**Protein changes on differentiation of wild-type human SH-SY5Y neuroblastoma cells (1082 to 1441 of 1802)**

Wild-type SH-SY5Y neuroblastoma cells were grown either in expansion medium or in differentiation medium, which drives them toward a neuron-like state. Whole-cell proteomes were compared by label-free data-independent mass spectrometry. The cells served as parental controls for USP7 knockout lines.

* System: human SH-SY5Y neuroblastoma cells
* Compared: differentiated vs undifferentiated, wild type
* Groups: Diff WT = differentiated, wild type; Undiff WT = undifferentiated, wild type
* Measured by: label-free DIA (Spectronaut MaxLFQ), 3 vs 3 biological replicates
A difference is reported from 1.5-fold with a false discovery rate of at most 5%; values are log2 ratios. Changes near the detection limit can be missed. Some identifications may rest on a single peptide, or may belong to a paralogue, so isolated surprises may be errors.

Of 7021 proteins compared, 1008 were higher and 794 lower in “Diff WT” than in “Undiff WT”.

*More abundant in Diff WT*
Symbol	Log2 fold change	Consistent replicates	q
ING1	+1.0	3/3	0.006
ASRGL1	+1.0	3/3	0.02
GPX1	+1.0	3/3	7e-05
DGKZ	+1.0	3/3	0.04
ZNF48	+1.0	3/3	0.004
PSEN1	+1.0	3/3	0.0005
TMEM51	+1.0	3/3	0.01
MLLT6	+1.0	3/3	0.05
ADD1	+1.0	3/3	8e-05
PPOX	+1.0	3/3	0.0006
ADD2	+1.0	3/3	0.0002
CYC1	+1.0	3/3	0.0001
PTPRS	+1.0	3/3	0.001
ACAD8	+1.0	3/3	0.002
AP5Z1	+1.0	3/3	0.02
VPS13D	+1.0	3/3	0.03
C1orf50	+1.0	3/3	0.002
MTARC1	+1.0	3/3	0.003
PPP2R5B	+1.0	3/3	0.002
FAM171A2	+1.0	3/3	0.01
PRXL2A	+1.0	3/3	2e-05
ENO2	+1.0	3/3	0.0003
PRPF40B	+1.0	3/3	0.02
MYEF2	+1.0	3/3	0.0002
AP4B1	+1.0	3/3	0.04
PNPLA6	+1.0	3/3	0.0004
KLF12	+1.0	3/3	0.04
RAB22A	+1.0	3/3	0.03
SOD2	+1.0	3/3	0.0008
ABL1	+1.0	3/3	0.02
EPC1	+1.0	3/3	0.03
AMFR	+1.0	3/3	0.02
TPBG	+1.0	3/3	0.006
DCAKD	+1.0	3/3	0.02
SOS1	+1.0	3/3	0.0007
BBS1	+1.0	3/3	0.03
NADK2	+1.0	3/3	0.001
FARS2	+1.0	3/3	0.05
TUBB6	+1.0	3/3	0.0003
DOP1B	+1.0	3/3	0.01
SMUG1	+1.0	3/3	0.004
TRIOBP	+1.0	3/3	0.001
GSTT1	+1.0	3/3	0.009
NTAQ1	+1.0	3/3	0.05
DNAJC5	+1.0	3/3	0.009
EPHX1	+1.0	3/3	0.0002
KDM5B	+1.0	3/3	0.004
PML	+1.0	3/3	0.002
OCIAD2	+1.0	3/3	0.0005
PACC1	+1.0	3/3	0.002
BCR	+1.0	3/3	0.0006
TTC19	+1.0	3/3	0.01
DPF1	+1.0	3/3	0.02
PRR36	+1.0	3/3	0.0003
LMF2	+1.0	3/3	0.001
CERS6	+1.0	3/3	0.007
ZNRF1	+1.0	3/3	0.02
FRY	+1.0	3/3	0.04
GDPGP1	+0.9	3/3	0.03
DCP1B	+0.9	3/3	0.03
PIGO	+0.9	3/3	0.02
SMAD1	+0.9	3/3	0.04
ABCB10	+0.9	3/3	0.04
LAMP1	+0.9	3/3	0.001
DENND6A	+0.9	3/3	0.009
RRAGC	+0.9	3/3	0.02
C19orf25	+0.9	3/3	0.009
PHF2	+0.9	3/3	0.005
PRKAR2B	+0.9	3/3	0.002
SARM1	+0.9	3/3	0.0002
CORO2A	+0.9	3/3	0.03
PXDN	+0.9	3/3	0.0002
FADS1	+0.9	3/3	0.04
GOLM2	+0.9	3/3	0.004
ISYNA1	+0.9	3/3	0.0002
MAPK9	+0.9	3/3	0.04
BPHL	+0.9	3/3	0.0006
ATP6V0A1	+0.9	3/3	0.0004
SUOX	+0.9	3/3	0.008
TONSL	+0.9	3/3	0.01
TP53BP1	+0.9	3/3	0.0002
LCMT1	+0.9	3/3	0.002
IAH1	+0.9	3/3	0.002
SPATA33	+0.9	3/3	0.02
TMEM192	+0.9	3/3	0.03
DOLPP1	+0.9	3/3	0.001
MPDU1	+0.9	3/3	0.006
DPM3	+0.9	3/3	0.01
PTS	+0.9	3/3	0.003
HINT3	+0.9	3/3	0.002
MAP4K4	+0.9	3/3	0.0006
FNBP1L	+0.9	3/3	0.0002
PRKRIP1	+0.9	3/3	0.004
CYB5R1	+0.9	3/3	0.0005
GSTA4	+0.9	3/3	0.006
EPM2AIP1	+0.9	3/3	0.006
PIP4K2A	+0.9	3/3	0.004
IQSEC1	+0.9	3/3	0.02
PLPP6	+0.9	3/3	0.001
SRSF12	+0.9	3/3	0.005
NUDT16L1	+0.9	3/3	0.005
STK11IP	+0.9	3/3	0.02
RAB8B	+0.9	3/3	0.001
SEL1L	+0.9	3/3	0.005
UQCRB	+0.9	3/3	0.0002
AGRN	+0.9	3/3	0.006
DNTTIP1	+0.9	3/3	0.005
CBLB	+0.9	3/3	0.001
PODXL2	+0.9	3/3	0.05
DPYSL3	+0.9	3/3	3e-05
NLRX1	+0.9	3/3	0.005
SEPTIN6	+0.9	3/3	0.002
PIP4K2B	+0.9	3/3	0.01
EIF4A2	+0.9	3/3	0.0004
PSAP	+0.9	3/3	0.0002
RET	+0.9	3/3	0.0003
LIX1L	+0.9	3/3	0.001
MBD1	+0.9	3/3	0.003
MFN2	+0.9	3/3	0.001
GGT7	+0.9	3/3	0.01
MVD	+0.9	3/3	0.0006
PTPN12	+0.9	3/3	0.0001
GAB2	+0.9	3/3	0.03
SIRT5	+0.9	3/3	0.03
A0A6Q8PF18	+0.9	3/3	0.002
NAGK	+0.9	3/3	0.0001
PDP1	+0.9	3/3	0.002
ARHGAP21	+0.9	3/3	0.03
CORO1A	+0.9	3/3	0.0002
APLP2	+0.9	3/3	0.005
SLC39A11	+0.9	3/3	0.01
HMGCS1	+0.9	3/3	0.0003
PHETA1	+0.9	3/3	0.009
NPC1	+0.9	3/3	0.003
IFT46	+0.9	3/3	0.04
TOM1L2	+0.9	3/3	0.03
BORCS7	+0.9	3/3	0.02
CXADR	+0.9	3/3	0.0001
TCEA2	+0.9	3/3	0.04
MAOA	+0.9	3/3	0.0005
RBMS2	+0.9	3/3	0.004
INPP4A	+0.9	3/3	0.005
RBM15B	+0.9	3/3	0.001
SOWAHC	+0.9	3/3	0.03
IREB2	+0.9	3/3	0.03
GTF2IRD1	+0.9	3/3	0.03
GAA	+0.9	3/3	0.0002
ASAP3	+0.9	3/3	0.03
RRAGB/RRAGA	+0.9	3/3	0.01
VKORC1L1	+0.9	3/3	0.03
QPRT	+0.9	3/3	0.0004
GLB1	+0.9	3/3	0.0003
HSDL1	+0.9	3/3	0.0005
NKAPD1	+0.8	3/3	0.02
SYNRG	+0.8	3/3	0.003
SPG11	+0.8	3/3	0.03
CXXC1	+0.8	3/3	0.003
CYCS	+0.8	3/3	0.005
XPO6	+0.8	3/3	0.03
INPPL1	+0.8	3/3	0.0007
TSC2	+0.8	3/3	0.0006
WDR37	+0.8	3/3	0.007
RAB2B	+0.8	3/3	0.003
NT5C2	+0.8	3/3	0.002
SV2A	+0.8	3/3	0.0002
STARD3NL	+0.8	3/3	0.002
HEXB	+0.8	3/3	0.0009
PIN1	+0.8	3/3	0.002
H6PD	+0.8	3/3	0.002
EVL	+0.8	3/3	0.04
MYO18A	+0.8	3/3	0.001
RDH11	+0.8	3/3	0.01
PCBD1	+0.8	3/3	0.001
NKIRAS2	+0.8	3/3	0.04
DNASE2	+0.8	3/3	0.007
NAT14	+0.8	3/3	0.03
WDR47	+0.8	3/3	0.002
TAX1BP1	+0.8	3/3	0.006
ATP6V0D1	+0.8	3/3	0.0006
TAF6L	+0.8	3/3	0.006

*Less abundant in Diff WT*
Gene	Log2 fold change	Consistent replicates	q
JMJD6	-0.8	3/3	0.004
UTP20	-0.8	3/3	0.0004
PLCB3	-0.8	3/3	0.0006
GATA3	-0.8	3/3	0.03
DPCD	-0.8	3/3	0.02
PLEC	-0.8	3/3	6e-05
PHGDH	-0.8	3/3	0.0001
DOCK6	-0.8	3/3	0.008
TFRC	-0.8	3/3	0.0003
NOB1	-0.8	3/3	0.003
RNF14	-0.8	3/3	0.04
ABCF2	-0.8	3/3	0.0001
PRDX1	-0.8	3/3	0.0004
EIF3K	-0.8	3/3	0.001
POLR1B	-0.8	3/3	0.001
CLUH	-0.8	3/3	0.003
GPI	-0.8	3/3	0.0002
RRP1B	-0.8	3/3	0.0001
ACSF3	-0.8	3/3	0.006
NAP1L1	-0.8	3/3	0.0007
OSBPL1A	-0.8	3/3	0.009
SMN1	-0.8	3/3	0.007
EIF5A	-0.8	3/3	0.002
NEPRO	-0.8	3/3	0.05
SRPRA	-0.8	3/3	0.0005
RCN3	-0.8	3/3	0.007
TOP2A	-0.8	3/3	0.0001
NSRP1	-0.8	3/3	0.02
BAG2	-0.8	3/3	0.0002
WDR43	-0.8	3/3	0.0006
EIF2S2	-0.8	3/3	0.0005
IDE	-0.8	3/3	0.0001
RABGGTB	-0.8	3/3	0.006
GSTM3	-0.8	3/3	0.006
BYSL	-0.8	3/3	0.002
NUFIP2	-0.8	3/3	0.01
IARS1	-0.8	3/3	0.0001
NOP2	-0.8	3/3	0.0004
PNPO	-0.8	3/3	0.0008
LARS1	-0.8	3/3	0.0002
ZNF598	-0.8	3/3	0.002
ACAT1	-0.8	3/3	0.0007
NIFK	-0.8	3/3	0.001
TTC4	-0.8	3/3	0.02
SSR3	-0.8	3/3	0.01
DIMT1	-0.8	3/3	0.0005
CDK1	-0.8	3/3	0.0002
ETF1	-0.8	3/3	7e-05
PSMG1	-0.8	3/3	0.007
GOLM1	-0.8	3/3	0.008
HIRIP3	-0.8	3/3	0.005
TRIM25	-0.8	3/3	0.002
MAGEB5	-0.8	3/3	0.03
RFC1	-0.8	3/3	0.0004
SMC4	-0.7	3/3	0.0002
NUDC	-0.7	3/3	6e-05
ATIC	-0.7	3/3	7e-05
ADI1	-0.7	3/3	0.007
ECPAS	-0.7	3/3	0.0003
SCAMP1	-0.7	3/3	0.004
VAV2	-0.7	3/3	0.02
FANCI	-0.7	3/3	0.002
ELAC2	-0.7	3/3	0.0005
GTF2H1	-0.7	3/3	0.02
BICD2	-0.7	3/3	0.002
CSRP2	-0.7	3/3	0.001
ARFIP2	-0.7	3/3	0.002
IVNS1ABP	-0.7	3/3	0.002
RRS1	-0.7	3/3	0.0005
AIP	-0.7	3/3	0.0004
PC	-0.7	3/3	0.0003
ITM2C	-0.7	3/3	0.05
NHERF1	-0.7	3/3	0.0008
RRP12	-0.7	3/3	0.0002
PEG10	-0.7	3/3	0.003
NAA10	-0.7	3/3	0.001
UBE3C	-0.7	3/3	0.01
RPAP3	-0.7	3/3	0.002
MRPS18C	-0.7	3/3	0.01
TBRG4	-0.7	3/3	0.0007
EIF3C	-0.7	3/3	0.0002
PRDX4	-0.7	3/3	0.0003
PDCD4	-0.7	3/3	0.001
COPG1	-0.7	3/3	0.0002
PARL	-0.7	3/3	0.02
UAP1L1	-0.7	3/3	0.03
MON1A	-0.7	3/3	0.02
PRMT5	-0.7	3/3	0.0004
NFKB2	-0.7	3/3	0.03
DDR2	-0.7	3/3	0.002
RSBN1L	-0.7	3/3	0.002
EBNA1BP2	-0.7	3/3	0.002
EXOSC7	-0.7	3/3	0.003
ZHX1	-0.7	2/2	0.05
CYB5A	-0.7	3/3	0.002
AFG2B	-0.7	3/3	0.002
RIF1	-0.7	3/3	0.01
DNAJC1	-0.7	3/3	0.03
AS3MT	-0.7	3/3	0.002
GCN1	-0.7	3/3	0.0001
COTL1	-0.7	3/3	0.01
FRG1	-0.7	3/3	0.001
TPM1	-0.7	3/3	0.003
ANLN	-0.7	3/3	0.02
CCT8	-0.7	3/3	0.0003
THOC3	-0.7	3/3	0.0006
UTP15	-0.7	3/3	0.001
RUVBL2	-0.7	3/3	0.0001
HSP90AB1	-0.7	3/3	0.0002
REC8	-0.7	3/3	0.002
PDCD10	-0.7	3/3	0.005
ETFA	-0.7	3/3	0.0004
PRIM2	-0.7	3/3	0.04
ATP1A1	-0.7	3/3	0.0002
RLIG1	-0.7	2/2	0.01
BBX	-0.7	3/3	0.008
UCHL3	-0.7	3/3	0.005
RSL1D1	-0.7	3/3	0.0006
COQ8A	-0.7	3/3	0.02
DDX27	-0.7	3/3	0.001
FIRRM	-0.7	3/3	0.04
EIF3A	-0.7	3/3	0.0004
MDN1	-0.7	3/3	0.001
TOR1AIP2	-0.7	3/3	0.0005
TPMT	-0.7	3/3	0.005
EIF3B	-0.7	3/3	0.0002
BABAM2	-0.7	3/3	0.04
EIF2A	-0.7	3/3	0.0004
XPOT	-0.7	3/3	0.0005
PRKCI	-0.7	3/3	0.01
GLMN	-0.7	3/3	0.01
CARMIL2	-0.7	3/3	0.04
ACOT1	-0.7	3/3	0.003
REEP6	-0.7	3/3	0.01
CCT7	-0.7	3/3	0.0004
CCDC25	-0.7	3/3	0.009
EIF3G	-0.7	3/3	0.0001
EIF3L	-0.7	3/3	0.0007
NOTCH2	-0.7	3/3	0.007
AASS	-0.7	3/3	0.04
EIF6	-0.7	3/3	0.003
SMC2	-0.7	3/3	0.0002
GMPPA	-0.7	3/3	0.01
EIF3F	-0.7	3/3	0.001
MRM3	-0.7	3/3	0.002
DDX20	-0.7	3/3	0.01
PTRH2	-0.7	3/3	0.01
MBLAC2	-0.7	3/3	0.006
MVB12A	-0.7	3/3	0.04
SUMO1	-0.7	3/3	0.0005
WDR77	-0.7	3/3	0.002
AAMP	-0.7	3/3	0.004
PALS1	-0.7	3/3	0.04
DNMT1	-0.7	3/3	0.0002
PLCD4	-0.7	3/3	0.006
TRIM32	-0.7	3/3	0.01
EIF5	-0.7	3/3	0.0001
FASTKD2	-0.7	3/3	0.01
ST13	-0.7	3/3	0.0002
PNMA2	-0.7	2/2	0.03
SMYD3	-0.7	3/3	0.02
CTPS1	-0.7	3/3	0.0007
CCT5	-0.7	3/3	0.0002
MYO1B	-0.7	3/3	0.0006
PTPN11	-0.7	3/3	0.0007
B4GAT1	-0.7	3/3	0.04
DNAJC2	-0.7	3/3	0.005
IQGAP3	-0.7	3/3	0.01
EIF3E	-0.7	3/3	0.0005
CPOX	-0.7	3/3	0.002
MPST	-0.7	3/3	0.001
JAGN1	-0.7	3/3	0.03
EML4	-0.7	3/3	0.0003
IPO4	-0.7	3/3	0.0003
PKM	-0.7	3/3	0.001
AIMP1	-0.7	3/3	0.0008
PSME3	-0.7	3/3	0.001
DTWD1	-0.7	3/3	0.04
GCLC	-0.7	3/3	0.002
MTR	-0.7	3/3	0.001